PPP3CA, Serine/threonine-protein phosphatase, Equus caballus

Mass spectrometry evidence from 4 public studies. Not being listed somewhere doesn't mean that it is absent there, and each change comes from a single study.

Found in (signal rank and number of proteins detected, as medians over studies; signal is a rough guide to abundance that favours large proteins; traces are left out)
• articular cartilage — #780 of 3000 (1 study)
• deep digital flexor tendon — #1200 of 3900 (1 study)
• myofibroblasts — #1100 of 3200 (1 study)
• superficial digital flexor tendon — #1400 of 4600 (1 study)
• common digital extensor tendon — #1300 of 3800 (1 study)
• right atrium — #1800 of 4800 (1 study)
• left atrium — #1900 of 4500 (1 study)
• right ventricle — #2000 of 4600 (1 study)
• left ventricle — #2000 of 4500 (1 study)